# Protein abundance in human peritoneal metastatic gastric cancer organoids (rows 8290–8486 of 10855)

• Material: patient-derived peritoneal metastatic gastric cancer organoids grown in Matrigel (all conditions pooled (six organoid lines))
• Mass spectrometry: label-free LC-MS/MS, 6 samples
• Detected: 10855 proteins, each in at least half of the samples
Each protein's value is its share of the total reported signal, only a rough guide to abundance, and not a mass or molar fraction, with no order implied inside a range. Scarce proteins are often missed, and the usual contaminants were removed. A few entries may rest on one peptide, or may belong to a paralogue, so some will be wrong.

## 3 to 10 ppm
• A4GNT
• ABCA13
• ABCA6
• ABCG1
• ABLIM3
• ACOT4
• ADCY3
• ALKBH3
• ANGEL2
• ANKRD13D
• ANKRD49
• APBA3
• ARHGAP29
• ARHGEF39
• ARHGEF6
• ASPN
• ATAD2B
• ATF6B
• ATP6V0A4
• BAAT
• BBX
• BIRC5
• BNIP5
• CAPN12
• CBS
• CCDC170
• CCDC180
• CCDC71
• CCDC71L
• CCDC82
• CD74
• CDH11
• CGNL1
• CMTM8
• CROCC2
• CSNK1G2
• CTNNAL1
• CXCL16
• DDX59
• DENND2B
• DENND3
• DGCR6L
• DHRS2
• DPY19L4
• DQX1
• DRAM2
• EEF2KMT
• EFEMP2
• ENPP1
• FAAH2
• FAM117B
• FBXW9
• FGL2
• FOLH1
• FOXA1
• FOXRED2
• FUT11
• GGNBP2
• GPN2
• GPRC5B
• GRAMD1B
• GSTT2/GSTT2B
• HDAC10
• HFE
• HGSNAT
• HLA-DQB1
• HSP90AA4P
• HYI
• IFRD1
• IGF1
• ITPKA
• JADE1
• JOSD1
• KANSL2
• KAT6B
• KCTD1
• KLC3
• KMT5B
• LIFR
• LILRA6
• LIPE
• LIPT1
• LRATD1
• LRP11
• LYSMD3
• MAFK
• MAP2K6
• MAP3K11
• MBLAC1
• MED31
• MFAP2
• MOAP1
• MOB3B
• MOG
• MORC4
• MUCL3
• MYC
• MYO5A
• NAT9
• NCOA4
• NDST1
• NFIX
• NFKBIE
• NPAT
• ODF2
• OGDHL
• OLFM4
• OTC
• OTUD5
• PAQR7
• PARP16
• PASK
• PEX11A
• PHAF1
• PHLDB2
• PIGW
• PIK3CG
• PLXNB1
• PPP2R3A
• PRICKLE2
• PRKAB2
• PROSER1
• PRR36
• PUS10
• RAB36
• RAB38
• RAB7B
• RAD1
• RAD17
• RARRES1
• RBL2
• RBM23
• RBM4B
• RCHY1
• RECQL4
• RGL2
• RIC8B
• RIN2
• RMDN2
• RMI1
• RNASE4
• RPS6KA5
• RPUSD1
• RTTN
• RWDD2B
• SCNM1
• SERGEF
• SESTD1
• SETMAR
• SH3PXD2A
• SIAH2
• SLC16A5
• SLC25A23
• SLC25A26
• SLC2A6
• SLC35D1
• SLC35D2
• SLC45A4
• SLF1
• SNRNP48
• SOX13
• SOX2
• SPINDOC
• SPOP
• SYNE1
• SYNJ1
• SYT10
• TBC1D25
• TBL1X
• TBRG1
• TCEAL1
• TEAD4
• TEPSIN
• TFAP2C
• TMEM237
• TMEM67
• TOB1
• TPST2
• TRANK1
• TRERF1
• TSPYL2
• TTC39A
• TTC5
• TXNL4B
• UBD
• USP42
• XAF1
• ZDHHC12
• ZFP64
• ZMIZ1
• ZNF180
• ZNF184
• ZNF3
• ZNF511
• ZNF536
• ZNF654
• ZNF761